**Enhancer of mRNA-decapping protein 4 (EDC4), Gallus gallus**

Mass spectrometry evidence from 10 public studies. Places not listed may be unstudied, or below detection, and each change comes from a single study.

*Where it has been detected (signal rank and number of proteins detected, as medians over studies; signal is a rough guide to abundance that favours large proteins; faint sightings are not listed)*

bursa of Fabricius (Gallus gallus with Reticuloendotheliosis virus): no. 540 of 5600 (1 study)
DT40 cells: no. 640 of 5100 (2 studies, 570 to 710)
midbrain: no. 1100 of 5800 (1 study)
chondrogenic micromass culture: no. 1500 of 5900 (1 study)
embryonic fibroblasts: no. 980 of 2300 (1 study)
brain: no. 2300 of 6300 (1 study)
liver: no. 2300 of 5300 (1 study)

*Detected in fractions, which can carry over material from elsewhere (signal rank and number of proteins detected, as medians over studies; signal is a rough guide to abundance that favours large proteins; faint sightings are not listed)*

DT40 cells, chromatin: no. 1100 of 4200 (1 study)

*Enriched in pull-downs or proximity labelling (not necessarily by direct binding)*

anti-GFP pull-down of PCM1-GFP vs IgG control pull-down — pull-downs of centriolar satellites from sucrose gradient fractions of chicken DT40 cells expressing PCM1-GFP — 24-fold (n=5)
anti-GFP pull-down of PCM1-GFP vs IgG control pull-down, in CEP152 knockout cells — pull-downs of centriolar satellites from sucrose gradient fractions of chicken CEP152 knockout DT40 cells expressing PCM1-GFP — quantified only in anti-GFP PCM1 (n=3)

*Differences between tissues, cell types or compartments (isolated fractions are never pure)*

migrasomes (trypsin) vs cell body — Gallus gallus embryo cells — 1.4-fold lower (n=2)

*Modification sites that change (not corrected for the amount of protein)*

S69 phosphorylation (A0A1D5P1Q3): cold storage at 16 °C for 1 day vs fresh — chicken embryos (blastoderm) — 1.5-fold higher (n=3)
S69 phosphorylation (A0A1D5P1Q3): diapause (cold storage at 16 °C for about a week) vs fresh — chicken embryos (blastoderm) — 1.4-fold higher (n=3)
S715 phosphorylation (A0A1D5P1Q3): 4 h incubation at 37.8 °C vs diapause — chicken embryos (blastoderm) — 1.4-fold higher (n=3)